OSBP (Oxysterol-binding protein), Sus scrofa

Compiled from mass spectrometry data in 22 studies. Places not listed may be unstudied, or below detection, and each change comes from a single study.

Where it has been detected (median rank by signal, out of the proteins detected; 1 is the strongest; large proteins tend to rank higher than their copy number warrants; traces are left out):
* skeletal muscle | rank 520 of 3000 (1 study)
* endometrium | rank 880 of 5100 (1 study)
* IPEC-J2 cells | rank 640 of 2000 (1 study)
* liver | rank 1200 of 5600 (1 study)
* left atrium | rank 1200 of 5200 (1 study)
* right ventricle | rank 1200 of 5000 (1 study)
* pancreas | rank 1300 of 6500 (2 studies, 1000 to 1700)
* IPEC-J2 cells (Sus scrofa with Salmonella enterica) | rank 760 of 2100 (1 study)
* right atrium | rank 1300 of 5200 (1 study)
* caudate nucleus | rank 1300 of 5100 (1 study)
* left ventricle | rank 1300 of 5000 (1 study)
* granulosa cells | rank 1100 of 3700 (2 studies, 620 to 1700)
* breast | rank 980 of 2200 (1 study)
* kidney | rank 1200 of 3300 (1 study)
* pancreatic ductal organoids | rank 2000 of 8300 (1 study)
* longissimus dorsi muscle | rank 1600 of 5100 (1 study)
* anterior pituitary cells | rank 1700 of 6400 (1 study)
* cerebral cortex | rank 1600 of 4600 (1 study)
* lung | rank 1600 of 4600 (1 study)
* peripheral blood mononuclear cells | rank 1300 of 2800 (1 study)
* jejunum | rank 910 of 1300 (1 study)
* jejunum | rank 1600 of 3500 (1 study)
* proximal colon | rank 1700 of 3500 (1 study)
* distal colon | rank 1700 of 3200 (1 study)
* artery | rank 1400 of 2100 (1 study)
* stomach fundus | rank 1500 of 2400 (1 study)
* heart left ventricle | rank 1900 of 3500 (1 study)
* cecum | rank 1900 of 3500 (1 study)
* duodenum | rank 1900 of 3500 (1 study)
* lung lower lobe | rank 1900 of 3200 (1 study)
* lung upper lobe | rank 2000 of 2900 (1 study)
* stomach pylorus | rank 2100 of 3000 (1 study)
* ileum | rank 2300 of 3300 (1 study)
* lung | rank 3300 of 6100 (1 study)

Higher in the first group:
* 6 months vs 0 months old, large-body Lijiang pigs [longissimus dorsi muscle of large-body Lijiang pigs]: 1.6x (n=3)

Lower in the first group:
* PEDV infection vs uninfected control [jejunum of 7-day-old piglets]: 1.6x (n=7)